# Macaca mulatta COL12A1, Collagen type XII alpha 1 chain [F6SIX4]

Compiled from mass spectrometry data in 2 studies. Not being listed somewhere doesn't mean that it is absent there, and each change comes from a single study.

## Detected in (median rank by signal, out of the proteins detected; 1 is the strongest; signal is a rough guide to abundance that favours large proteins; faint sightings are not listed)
- cerebrospinal fluid: rank 410 of 750 (1 study)

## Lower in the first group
- gestation day 110 vs day 85 [albumin-depleted amniotic fluid from pregnant rhesus macaques]: 1.6x (n=7)
- gestation day 135 vs day 85 [albumin-depleted amniotic fluid from pregnant rhesus macaques]: 1.5x (n=7)